Title: SRP54 (Signal recognition particle 54 kDa protein), Gallus gallus [E1C6G6]

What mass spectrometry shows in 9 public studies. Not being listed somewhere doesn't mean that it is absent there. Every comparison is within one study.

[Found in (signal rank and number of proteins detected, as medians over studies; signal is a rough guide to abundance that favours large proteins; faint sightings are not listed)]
bursa of Fabricius (Gallus gallus with Reticuloendotheliosis virus)	no. 560 of 5600 (1 study)
embryonic fibroblasts	no. 420 of 2300 (1 study)
DT40 cells	no. 860 of 5100 (2 studies, 760 to 960)
midbrain	no. 940 of 5800 (1 study)
chondrogenic micromass culture	no. 1200 of 5900 (1 study)
liver	no. 1800 of 5300 (1 study)
brain	no. 2300 of 6300 (1 study)

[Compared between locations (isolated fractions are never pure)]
migrasomes (collagen) vs cell body [Gallus gallus embryo cells]: 1.3-fold lower (n=3)
migrasomes (trypsin) vs cell body [Gallus gallus embryo cells]: 1.5-fold lower (n=2)